Gill proteome of Mozambique tilapia at 75 g/kg salinity compared with freshwater

Mozambique tilapia (Oreochromis mossambicus) were acclimated from freshwater to 75 g/kg salinity, about twice seawater strength. Their whole gills were compared with those of freshwater fish handled in parallel. In hypersaline water, gill ionocytes secrete salt using the Na+/K+-ATPase and the Na-K-2Cl cotransporter NKCC1 (SLC12A2). Cells also build up organic osmolytes such as myo-inositol.

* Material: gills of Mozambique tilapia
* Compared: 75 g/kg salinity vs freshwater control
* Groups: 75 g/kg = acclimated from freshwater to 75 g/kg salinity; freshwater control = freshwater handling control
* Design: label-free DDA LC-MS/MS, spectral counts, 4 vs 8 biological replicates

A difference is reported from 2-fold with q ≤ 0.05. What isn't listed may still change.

Of 1139 proteins compared, 87 were higher and 23 lower in “75 g/kg” than in “freshwater control”.

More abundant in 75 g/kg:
gene or accession	description	fold	replicates agreeing
XP_003451972.1	phosphoglycerate mutase 1	26x	4/4
XP_003453008.1	NADP-dependent malic enzyme, mitochondrial	17x	4/4
XP_013121478.1	MICOS complex subunit MIC60 isoform X3	16x	4/4
XP_005461636.1	NAD(P) transhydrogenase, mitochondrial	14x	4/4
XP_003448507.1	NADH dehydrogenase [ubiquinone] flavoprotein 2, mitochondrial	13x	4/4
XP_019203727.1	ATP-dependent 6-phosphofructokinase, platelet type isoform X3	13x	4/4
XP_003443735.1	succinate dehydrogenase [ubiquinone] flavoprotein subunit, mitochondrial	12x	4/4
XP_003444862.1	ATP synthase F(0) complex subunit B1, mitochondrial	11x	4/4
XP_003451367.1	MICOS complex subunit MIC13	11x	4/4
XP_003452502.1	NADH dehydrogenase [ubiquinone] flavoprotein 1, mitochondrial	9.5x	4/4
XP_003457378.1	NADH dehydrogenase [ubiquinone] 1 alpha subcomplex subunit 10, mitochondrial	9.5x	4/4
XP_003440469.1	electron transfer flavoprotein subunit alpha, mitochondrial	9.3x	4/4
XP_003441865.1	voltage-dependent anion-selective channel protein 2	9.1x	4/4
XP_003441229.1	enoyl-CoA hydratase, mitochondrial	8.6x	4/4
XP_003450637.1	perlucin-like protein	8.3x	4/4
XP_003455932.1	NADH-ubiquinone oxidoreductase 75 kDa subunit, mitochondrial	8x	4/4
XP_013120188.1	short-chain specific acyl-CoA dehydrogenase, mitochondrial	7.9x	4/4
XP_003447104.1	NADH dehydrogenase [ubiquinone] 1 alpha subcomplex subunit 9, mitochondrial	7.3x	4/4
XP_003442927.1	propionyl-CoA carboxylase beta chain, mitochondrial	6.7x	4/4
XP_003453232.1	long-chain specific acyl-CoA dehydrogenase, mitochondrial	6.5x	4/4
XP_003450710.1	sodium/potassium-transporting ATPase subunit alpha-3 isoform X1	6.3x	4/4
XP_019215774.2	hexokinase-1	5.8x	4/4
XP_005460136.2	2-oxoglutarate dehydrogenase, mitochondrial	5.8x	4/4
XP_003456194.1	apoptosis-inducing factor 1, mitochondrial isoform X1	5.6x	4/4
XP_003449855.1	acetyl-CoA acetyltransferase, mitochondrial	5.6x	4/4
XP_003437607.1	cytochrome c oxidase subunit 5A, mitochondrial	5.5x	4/4
XP_003443919.1	cytochrome c oxidase subunit 5A, mitochondrial	5.5x	4/4
XP_005449792.1	methylmalonate-semialdehyde dehydrogenase [acylating], mitochondrial	5.4x	4/4
XP_003442910.1	glycogen phosphorylase, liver form	5.3x	4/4
XP_003443909.1	sulfide:quinone oxidoreductase, mitochondrial	5.2x	4/4
XP_003443820.1	NADH dehydrogenase [ubiquinone] iron-sulfur protein 6, mitochondrial	5.1x	4/4
XP_003443657.1	cystatin-B	5.1x	4/4
XP_003438251.1	calcium-binding mitochondrial carrier protein Aralar1 isoform X1	5x	4/4
XP_003454252.1	succinate--CoA ligase	5x	4/4
XP_003449988.1	superoxide dismutase	4.9x	4/4
XP_003456935.1	NADH dehydrogenase [ubiquinone] iron-sulfur protein 3, mitochondrial	4.7x	4/4
XP_003446128.1	succinyl-CoA:3-ketoacid coenzyme A transferase 1, mitochondrial	4.6x	4/4
XP_003438945.1	citrate synthase, mitochondrial	4.4x	4/4
XP_005469277.2	branched-chain-amino-acid aminotransferase, cytosolic	4.2x	4/4
XP_003440748.1	SH3 domain-binding glutamic acid-rich-like protein 3	4.1x	4/4
XP_003451083.1	3-ketoacyl-CoA thiolase, mitochondrial	4.1x	4/4
XP_003447114.1	cytochrome b-c1 complex subunit Rieske, mitochondrial	4x	4/4
XP_003456712.2	propionyl-CoA carboxylase alpha chain, mitochondrial isoform X2	4x	4/4
XP_003446212.1	aldehyde dehydrogenase, mitochondrial	4x	4/4
XP_003459757.1	glycogen phosphorylase, muscle form	3.8x	4/4
XP_003446886.1	pyruvate dehydrogenase E1 component subunit alpha, mitochondrial	3.6x	4/4
XP_003442717.1	cytochrome b-c1 complex subunit 1, mitochondrial	3.6x	4/4
NP_001266612.1	myoglobin	3.5x	4/4
XP_003442303.1	aspartate aminotransferase, mitochondrial	3.4x	4/4
XP_003446303.1	trifunctional enzyme subunit beta, mitochondrial	3.2x	4/4
XP_003449062.1	NADH dehydrogenase [ubiquinone] 1 alpha subcomplex subunit 7	3.2x	4/4
XP_003455220.1	ATP synthase subunit O, mitochondrial	3.1x	4/4
XP_003438780.1	cytochrome b-c1 complex subunit 2, mitochondrial isoform X2	3x	4/4
XP_003451381.1	lipoamide acyltransferase component of branched-chain alpha-keto acid dehydrogenase complex, mitochondrial	2.9x	4/4
XP_003437702.2	pyruvate kinase PKM isoform X1	2.9x	4/4
XP_003442945.1	trifunctional enzyme subunit alpha, mitochondrial	2.8x	4/4
XP_003442292.1	cytochrome c oxidase subunit 4 isoform 1, mitochondrial	2.7x	4/4
XP_003459471.1	stress-70 protein, mitochondrial	2.7x	4/4
XP_003451823.1	CDGSH iron-sulfur domain-containing protein 1	2.6x	4/4
XP_003456322.1	60 kDa heat shock protein, mitochondrial	2.6x	4/4
XP_003454024.1	elongation factor Tu, mitochondrial	2.5x	4/4
XP_003444774.1	EH domain-containing protein 1	2.5x	4/4
XP_003446598.2	sodium/potassium-transporting ATPase subunit alpha-1-like isoform X1	2.4x	4/4
XP_003439323.1	carbonic anhydrase 1	2.4x	4/4
XP_003445278.1	ADP/ATP translocase 2	2.4x	4/4
XP_003451499.1	phosphoglycerate kinase 1	2.3x	4/4
XP_003456401.1	cytochrome b-c1 complex subunit 2, mitochondrial	2.3x	4/4
XP_003439434.1	dihydrolipoyl dehydrogenase, mitochondrial	2.3x	4/4
XP_003443722.1	malate dehydrogenase, mitochondrial	2.3x	4/4
XP_003454771.1	sodium/potassium-transporting ATPase subunit beta-233	2.2x	4/4
XP_003459908.2	malate dehydrogenase, cytoplasmic isoform X2	2.2x	4/4
XP_003449154.1	serine--tRNA ligase, cytoplasmic	2.2x	4/4
XP_003446867.1	fructose-bisphosphate aldolase C-B	2.2x	4/4
XP_003454182.1	aspartate aminotransferase, cytoplasmic	2.2x	4/4
XP_013129039.1	aconitate hydratase, mitochondrial	2.2x	4/4
XP_003440908.1	ATP synthase subunit beta, mitochondrial	2.2x	4/4
XP_003456078.1	phosphate carrier protein, mitochondrial isoform X1	2.1x	4/4
XP_003446805.1	dihydrolipoyllysine-residue acetyltransferase component of pyruvate dehydrogenase complex, mitochondrial isoform X1	2.1x	4/4
XP_003458332.2	glucose-6-phosphate isomerase	2.1x	4/4

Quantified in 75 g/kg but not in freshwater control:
id	protein name	replicates detected
XP_003439514.1	solute carrier family 12 member 2 isoform X1	4/4
XP_005449080.1	inositol monophosphatase 1 isoform X1	4/4
XP_003437638.1	isocitrate dehydrogenase	4/4
XP_005463409.1		4/4
XP_003450004.1	ATP synthase subunit d, mitochondrial	4/4
XP_003457468.1	1-phosphatidylinositol 4,5-bisphosphate phosphodiesterase delta-1 isoform X1	4/4
XP_003450393.1	NADH dehydrogenase [ubiquinone] iron-sulfur protein 2, mitochondrial	4/4
XP_003442350.1	sorbitol dehydrogenase	4/4

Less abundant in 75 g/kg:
id	description	fold	replicates agreeing
XP_003453824.1	keratin, type I cytoskeletal 20	37x	4/4
XP_003450745.1		8.1x	4/4
XP_019222038.1	glutathione S-transferase omega-1	6.4x	4/4
XP_005452412.1	sodium/potassium-transporting ATPase subunit alpha-1 isoform X4	5.5x	4/4
XP_005450465.1	fibronectin	5.4x	4/4
XP_005449922.1	heterogeneous nuclear ribonucleoprotein U	5.4x	4/4
XP_003444080.1	protein NDRG1 isoform X1	5.3x	4/4
XP_003452497.4	protein S100-A13	4.9x	4/4
XP_003456470.1	ammonium transporter Rh type B	4.7x	4/4
XP_003454037.1	sarcoplasmic/endoplasmic reticulum calcium ATPase 1 isoform X1	3.3x	4/4
XP_003441862.2	annexin A4	3.1x	4/4
XP_003447511.1	coatomer subunit alpha	3x	4/4
XP_019206973.1	sodium/potassium-transporting ATPase subunit alpha-1 isoform X2	2.9x	4/4
XP_003448535.1	calreticulin	2.8x	4/4
XP_003449329.2	TRPM8 channel-associated factor homolog	2.6x	4/4
XP_003451897.2	deoxyribonuclease-1 isoform X1	2.4x	4/4
XP_003440692.1	heat shock protein HSP 90-alpha	2.3x	4/4
XP_003449546.1	plastin-2	2.2x	4/4
XP_003454596.1	isoleucine--tRNA ligase, cytoplasmic	2.2x	4/4
XP_005462494.1	coatomer subunit delta	2.2x	4/4

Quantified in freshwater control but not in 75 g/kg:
id	protein	replicates detected
XP_013132431.1	IgGFc-binding protein	8/8
XP_019220227.1	uncharacterized protein LOC100699110 isoform X1	8/8
XP_003459856.1	anterior gradient protein 2 homolog	8/8

Proteins of the respiratory chain, the citric acid cycle and fatty-acid oxidation rise strongly, consistent with more mitochondrion-rich ionocytes. NKCC1 and inositol monophosphatase 1 were detected only in salt-acclimated gills. Two sodium/potassium-ATPase alpha-1 isoforms and the ammonium transporter Rh type B fall, while an alpha-3 isoform rises, suggesting isoform switching.